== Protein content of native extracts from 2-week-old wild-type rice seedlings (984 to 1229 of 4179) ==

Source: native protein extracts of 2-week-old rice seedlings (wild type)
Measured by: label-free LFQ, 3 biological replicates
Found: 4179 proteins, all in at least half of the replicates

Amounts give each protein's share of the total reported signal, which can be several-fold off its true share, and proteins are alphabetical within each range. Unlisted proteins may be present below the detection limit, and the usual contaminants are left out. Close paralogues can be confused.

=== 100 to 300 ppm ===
a3 (Plasma membrane ATPase)
ACT1 (Actin-1)
ACT3 (Actin-3)
ADH2 (Alcohol dehydrogenase 2)
ADK-A (Adenylate kinase 3)
ADK-B (Adenylate kinase 4)
AGO4B (Protein argonaute 4B)
AP25 (Aspartyl protease 25)
APX6 (Probable L-ascorbate peroxidase 6, chloroplastic/mitochondrial)
atpI (ATP synthase subunit a, chloroplastic)
BGLU12 (Beta-glucosidase 12)
CAD2 (Cinnamyl alcohol dehydrogenase 2)
Cht1 (Chitinase 1)
Cht2 (Chitinase 2)
CIN1 (Beta-fructofuranosidase, insoluble isoenzyme 1)
CLPB2 (Chaperone protein ClpB2, chloroplastic)
CML1 (Calmodulin-like protein 1)
CUL1 (Cullin-1)
DBB1 (DNA damage-binding protein 1)
DPE2 (4-alpha-glucanotransferase DPE2)
G6PGH2 (6-phosphogluconate dehydrogenase, decarboxylating 2, chloroplastic)
GER7 (Germin-like protein 3-7)
GME-2 (GDP-mannose 3,5-epimerase 2)
GRXS12 (Monothiol glutaredoxin-S12, chloroplastic)
HDH (Histidinol dehydrogenase, chloroplastic)
ILL1 (IAA-amino acid hydrolase ILR1-like 1)
ISPD (2-C-methyl-D-erythritol 4-phosphate cytidylyltransferase, chloroplastic)
ISPE (4-diphosphocytidyl-2-C-methyl-D-erythritol kinase, chloroplastic)
LOC_Os03g01150 (Os03g0101100 protein)
LOC_Os03g07910 (Hydrolase, carbon-nitrogen family protein, expressed)
LOC_Os03g10060 (Chloroplast 30S ribosomal protein S10, putative, expressed)
LOC_Os03g19510 (ATP-dependent Clp protease proteolytic subunit)
LOC_Os03g51950 (Expressed protein)
LOC_Os03g55280 (Aspartate-semialdehyde dehydrogenase family protein, expressed)
LOC_Os03g57340 (DnaJ protein, putative, expressed)
LOC_Os11g05556 (Os11g0153700 protein)
LOC_Os11g38260 (Harpin binding protein 1, putative, expressed)
LOC_Os12g02380 (Elongation factor P, putative, expressed)
LOC_Os12g07110 (AMP-binding enzyme family protein, expressed)
LOC_Os12g44230 (HIPL1 protein, putative, expressed)
MCCA (Methylcrotonoyl-CoA carboxylase subunit alpha, mitochondrial)
MKK1 (Mitogen-activated protein kinase kinase 1)
MPK1 (Mitogen-activated protein kinase 1)
MSRA2-1 (Peptide methionine sulfoxide reductase A2-1)
NSF (Vesicle-fusing ATPase)
OJ1066_B03.121-1 (Os08g0154300 protein)
OJ1155_H10.28-1 (Os09g0567350 protein)
OJ1339_F05.116 (Os07g0625800 protein)
OJ1458_B07.124 (Os07g0645000 protein)
Os01g0134900 (Os01g0134900 protein)
Os01g0191100 (Os01g0191100 protein)
Os01g0210600 (Os01g0210600 protein)
Os01g0253300 (Importin subunit alpha-1a)
Os01g0270100 (Cysteine proteinase inhibitor 12)
Os01g0290000 (Os01g0290000 protein)
Os01g0314100 (Dihydrolipoamide acetyltransferase component of pyruvate dehydrogenase complex)
Os01g0571100 (Os01g0571100 protein)
Os01g0615200 (10-deacetylbaccatin III-10-O-acetyl transferase-like)
Os01g0673600 (Os01g0673600 protein)
Os01g0752200 (Os01g0752200 protein)
Os01g0753100 (Os01g0753100 protein)
Os01g0829800 (Malate dehydrogenase)
Os01g0847700 (Os01g0847700 protein)
Os01g0860500 (Chitinase)
Os01g0862300 (Os01g0862300 protein)
Os01g0913000 (Thioredoxin F, chloroplastic)
Os01g0953600 (Probable NADPH:quinone oxidoreductase 1)
Os01g0962400 (Ubiquitin-fold modifier 1)
Os01g0969100 (UDP-D-apiose/UDP-D-xylose synthase)
Os02g0109100 (Diphosphomevalonate decarboxylase)
Os02g0169900 (Os02g0169900 protein)
Os02g0232400 (Citrate synthase)
Os02g0259600 (Os02g0259600 protein)
Os02g0284600 (60S ribosomal protein L27)
Os02g0556100 (Dehydrogenase-like protein)
Os02g0556800 (Os02g0556800 protein)
Os02g0652600 (Os02g0652600 protein)
Os02g0655300 (3-isopropylmalate dehydratase, small subunit-like)
Os02g0714600 (Ribose-phosphate pyrophosphokinase 4)
Os02g0731600 (Os02g0731600 protein)
Os02g0754300 (Os02g0754300 protein)
Os02g0761900 (4-hydroxy-4-methyl-2-oxoglutarate aldolase)
Os02g0785800 (Os02g0785800 protein)
Os02g0793300 (MutT/nudix protein-like)
Os02g0805600 (Os02g0805600 protein)
Os02g0822300 (Os02g0822300 protein)
Os03g0297400 (Malonyl CoA-acyl carrier protein transacylase containing protein, expressed)
Os03g0801600 (Os03g0801600 protein)
Os03g0841900 (Os03g0841900 protein)
Os03g0852900 (Cleavage and polyadenylation specificity factor, 73 kDa subunit, putative, expressed)
Os03g0857400 (Expressed protein)
Os04g0118400 (Elongation factor)
Os04g0269600 (Amine oxidase)
Os04g0412200 (OSJNBa0073L04.7 protein)
Os04g0414700 (OJ991214_12.3 protein)
Os04g0461100 (OSJNBa0072F16.12 protein)
Os04g0465600 (OSJNBb0048E02.12 protein)
Os04g0504600 (OSJNBb0116K07.9 protein)
Os04g0535600 (Os04g0535600 protein)
Os04g0643100 (OSJNBa0033G05.3 protein)
Os04g0644400 (Os04g0644400 protein)
Os04g0687100 (OSJNBa0070M12.12 protein)
Os05g0129100 (Os05g0129100 protein)
Os05g0163700 (Os05g0163700 protein)
Os05g0164100 (putative 6-phosphofructo-2-kinase (EC 2.7.1.105) / fructose-2, 6-bisphosphate 2-phosphatase (EC 3.1.3.46))
Os05g0292800 (Os05g0292800 protein)
Os05g0302700 (Os05g0302700 protein)
Os05g0388600 (Os05g0388600 protein)
Os05g0401100 (UPF0603 protein Os05g0401100, chloroplastic)
Os05g0459900 (60S ribosomal protein L36)
Os05g0482700 (putative 2,3-bisphosphoglycerate-independent phosphoglycerate mutase)
Os05g0490100 (Os05g0490100 protein)
Os05g0543700 (Os05g0543700 protein)
Os05g0589600 (Os05g0589600 protein)
Os06g0112400 (Os06g0112400 protein)
Os06g0176700 (Os06g0176700 protein)
Os06g0196600 (3-oxoacyl-[acyl-carrier-protein] synthase)
Os06g0214850 (Os06g0214850 protein)
Os06g0237300 (Os06g0237300 protein)
Os06g0245800 (Alanine--tRNA ligase, chloroplastic/mitochondrial)
Os06g0264300 (Os06g0264300 protein)
Os06g0319700 (Os06g0319700 protein)
Os06g0354500 (Acyl-coenzyme A oxidase)
Os06g0498400 (Os06g0498400 protein)
Os06g0499900 (Acetyltransferase component of pyruvate dehydrogenase complex)
Os06g0559500 (Os06g0559500 protein)
Os06g0647400 (Os06g0647400 protein)
Os06g0687700 (Os06g0687700 protein)
Os07g0193000 (Os07g0193000 protein)
Os07g0204900 (Zeta-carotene desaturase)
Os07g0205700 (Os07g0205700 protein)
Os07g0573800 (Os07g0573800 protein)
Os07g0586500 (Os07g0586500 protein)
Os07g0657900 (Thioredoxin reductase NTRC)
Os07g0663700 (Os07g0663700 protein)
Os08g0103500 (MAP3K-like protein)
Os08g0109300 (Probable adenylate kinase 2, chloroplastic)
Os08g0110800 (Os08g0110800 protein)
Os08g0139200 (Os08g0139200 protein)
Os08g0141300 (27k vesicle-associated membrane protein-associated protein-like)
Os08g0205400 (Os08g0205400 protein)
Os08g0224700 (Os08g0224700 protein)
Os08g0431300 (Dihydrolipoamide acetyltransferase component of pyruvate dehydrogenase complex)
Os08g0447000 (D-3-phosphoglycerate dehydrogenase)
Os08g0485900 (Os08g0485900 protein)
Os08g0530200 (Os08g0530200 protein)
Os09g0297100 (Os09g0297100 protein)
Os09g0338400 (Os09g0338400 protein)
Os09g0345500 (Os09g0345500 protein)
Os09g0539100 (Os09g0539100 protein)
Os09g0553900 (Os09g0553900 protein)
Os10g0369000 (Glutamyl-tRNA synthetase family protein, expressed)
Os10g0390500 (Os10g0390500 protein)
Os10g0403700 (Os10g0403700 protein)
Os11g0242400 (Os11g0242400 protein)
Os11g0414000 (Expressed protein)
Os11g0514500 (BRASSINOSTEROID INSENSITIVE 1-associated receptor kinase 1, putative, expressed)
Os11g0546000 (Os11g0546000 protein)
Os11g0645400 (Dirigent-like protein, expressed)
Os12g0190200 (Os12g0190200 protein)
Os12g0210800 (2-dehydro-3-deoxyphosphooctonate aldolase, putative, expressed)
Os12g0429200 (Beta-galactosidase 15)
Os12g0508300 (40S ribosomal protein S29, putative, expressed)
Os12g0533700 (Os12g0533700 protein)
Os12g0552500 (Fiber protein Fb19, putative, expressed)
Os12g0569300 (Os12g0569300 protein)
Os12g0589100 (Adenine phosphoribosyltransferase 1, putative, expressed)
Os12g0608600 (Sulfurtransferase)
Os12g0615400 (2-methyl-6-phytyl-1,4-hydroquinone methyltransferase 2, chloroplastic)
OsASL1 (Argininosuccinate lyase)
OSJNBa0028F23.5 (Os03g0810800 protein)
OSJNBa0041P03.2 (Hydroxyproline-rich glycoprotein family protein, putative, expressed)
OSJNBa0052F07.24 (Histone-like protein)
OSJNBa0068L06.8 (OSJNBa0068L06.8 protein)
OSJNBb0004A17.4 (OSJNBb0004A17.4 protein)
OSJNBb0041B22.112-2 (CHP-rich zinc finger protein-like)
OsRPT4 (26S proteasome regulatory particle triple-A ATPase subunit4)
P0458E05.23-1 (Os01g0966000 protein)
P0506B12.43-1 (RuvB-like helicase)
P0524G08.102 (Os07g0640200 protein)
P0603C10.39-1 (Os06g0258900 protein)
P0616D06.101 (Os07g0613200 protein)
PDIL2-3 (Protein disulfide isomerase-like 2-3)
petD (Cytochrome b6-f complex subunit 4)
PP2A2 (Serine/threonine-protein phosphatase PP2A-2 catalytic subunit)
PRP19 (Pre-mRNA-processing factor 19)
psbA (Photosystem II protein D1)
ROMT-17 (Tricin synthase 2)
rpl16 (Large ribosomal subunit protein uL16c)
rpl20 (Large ribosomal subunit protein bL20c)
rpl23-A (Large ribosomal subunit protein uL23cz/uL23cy)
rps15-A (Small ribosomal subunit protein uS15c)
RPS17 (Small ribosomal subunit protein uS17c)
rps18 (Small ribosomal subunit protein bS18c)
RPS26 (Small ribosomal subunit protein eS26)
SDH5 (Succinate dehydrogenase subunit 5, mitochondrial)
SUS4 (Sucrose synthase 4)
TIC62 (Protein TIC 62, chloroplastic)
TIP1-1 (Probable aquaporin TIP1-1)
UAM2 (Probable inactive UDP-arabinopyranose mutase 2)
UBC5B (Ubiquitin-conjugating enzyme E2 5B)
UMPS1 (Uridine 5'-monophosphate synthase)

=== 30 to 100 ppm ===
B1358B12.15 (B1358B12.15 protein)
CAD3 (Probable cinnamyl alcohol dehydrogenase 3)
CML7 (Probable calcium-binding protein CML7)
DAPF (Diaminopimelate epimerase, chloroplastic)
LOC_Os03g19380 (CP12, putative, expressed)
LOC_Os03g21720 (Os03g0335300 protein)
LOC_Os03g22950 (Acyl carrier protein)
LOC_Os11g40100 (Os11g0615200 protein)
LOC_Os12g12580 (NADP-dependent oxidoreductase P2, putative, expressed)
OPR7 (12-oxophytodienoate reductase 7)
Os01g0550100 (Os01g0550100 protein)
Os01g0778800 (Os01g0778800 protein)
Os01g0860601 (Os01g0860601 protein)
Os01g0915800 (Os01g0915800 protein)
Os01g0946700 (Endo-1,3-beta-glucanase)
Os02g0105400 (L-lactate dehydrogenase)
Os02g0171100 (Glyceraldehyde-3-phosphate dehydrogenase)
Os02g0209000 (Putative coatomer subunit beta'-3)
Os02g0612000 (GrpE protein homolog)
Os03g0366000 (10 kDa chaperonin, putative, expressed)
Os04g0105700 (OSJNBb0004G23.6 protein)
Os04g0321700 (OSJNBb0062H02.3 protein)
Os04g0376300 (Os04g0376300 protein)
Os05g0188100 (Os05g0188100 protein)
Os05g0375400 (putative beta-1,3-glucanase)
Os05g0540300 (Os05g0540300 protein)
Os06g0643900 (Purple acid phosphatase)
Os06g0699500 (Os06g0699500 protein)
Os07g0562700 (Chlorophyll a-b binding protein, chloroplastic)
Os07g0639000 (Peroxidase)
Os07g0689300 (Lon protease homolog, mitochondrial)
Os08g0288200 (Probable adenylate kinase 5, chloroplastic)
Os08g0464000 (Os08g0464000 protein)
Os10g0377400 (Os10g0377400 protein)
Os10g0488100 (Os10g0488100 protein)
Os12g0541000 (Os12g0541000 protein)
OSJNBb0036F07.7 (Bifunctional 3-phosphoadenosine 5-phosphosulfate synthethase, putative, expressed)
OSJNBb0046O12.33 (Glycosyltransferase)
P0613B07.138 (Glucose-6-phosphate 1-dehydrogenase)
prx29 (Peroxidase)
PURA1 (Adenylosuccinate synthetase 1, chloroplastic)
RBP-P (RNA-binding protein P)
rps14 (Small ribosomal subunit protein uS14c)
TRX-X (Thioredoxin X, chloroplastic)